USP44 – Ubiquitin carboxyl-terminal hydrolase 44 in Homo sapiens

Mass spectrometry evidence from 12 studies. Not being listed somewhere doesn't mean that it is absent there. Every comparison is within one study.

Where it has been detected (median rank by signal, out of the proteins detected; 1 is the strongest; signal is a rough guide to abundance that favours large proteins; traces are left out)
* embryoid bodies; rank 3800 of 9500 (1 study)
* induced pluripotent stem cells; rank 4500 of 8000 (7 studies, 4000 to 5000)
* embryonic stem cells; rank 6200 of 9000 (1 study)

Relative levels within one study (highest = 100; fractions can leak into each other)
* RPMI-7951 cells 100, A375 cells 41, SK-MEL-3 cells 39, SK-MEL-1 cells 29, down to SH-4 cells 19
* A3 cells 100, P12-ICHIKAWA cells 91, MOLT-16 cells 84, COG-LL-332h cells 80, down to Kasumi-10 cells 4

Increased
* iPSC 201B7 vs parental dermal fibroblasts [human induced pluripotent stem cells 201B7 vs human dermal fibroblasts HDF1388 in culture]: quantified only in iPSC (n=3)

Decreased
* embryoid body differentiation vs undifferentiated stem cells [embryoid bodies differentiated from human H9 embryonic stem cells vs human H9 embryonic stem cells]: 2.5× (n=3)
* embryoid body differentiation vs undifferentiated stem cells [embryoid bodies differentiated from human HS980 embryonic stem cells vs human HS980 embryonic stem cells]: 1.7× (n=3)
* induced hepatocytes vs iPSCs, both control [induced hepatocytes differentiated from human iPSCs in culture vs human induced pluripotent stem cells]: quantified only in iPSC control (n=5)
* Ngn2-induced neurons (18 days) vs hiPSCs [human hiPSC-derived Ngn2-induced neurons vs human hiPSCs]: 9.5× (n=2)
* day 7 of neuronal induction vs undifferentiated iPSCs [human iPSC-derived cells carrying doxycycline-inducible NGN2, cultured feeder-free]: quantified only in iPSC (n=3)
* day 14 of neuronal induction vs undifferentiated iPSCs [human iPSC-derived cells carrying doxycycline-inducible NGN2, cultured feeder-free]: quantified only in iPSC (n=3)
* iPSC-derived endothelial cells (day 21) vs undifferentiated iPSCs [human iPSC-derived endothelial cells vs human induced pluripotent stem cells]: quantified only in iPSC (n=3)
* day 3 of neuronal differentiation vs undifferentiated iPSCs [human KOLF2.1J iPSCs differentiated into neurons in culture]: 3.5× (n=5)
* day 7 of neuronal differentiation vs undifferentiated iPSCs [human KOLF2.1J iPSCs differentiated into neurons in culture]: 2.2× (n=5)
* day 1 vs day 0 of doxycycline-induced NGN3 differentiation [human NGN3-inducible iPSC-derived neurons (NGN3m line) differentiated in culture]: quantified only in Day 0 (n=3)
* day 3 vs day 0 of doxycycline-induced NGN3 differentiation [human NGN3-inducible iPSC-derived neurons (NGN3m line) differentiated in culture]: quantified only in Day 0 (n=3)
* day 5 vs day 0 of doxycycline-induced NGN3 differentiation [human NGN3-inducible iPSC-derived neurons (NGN3m line) differentiated in culture]: quantified only in Day 0 (n=3)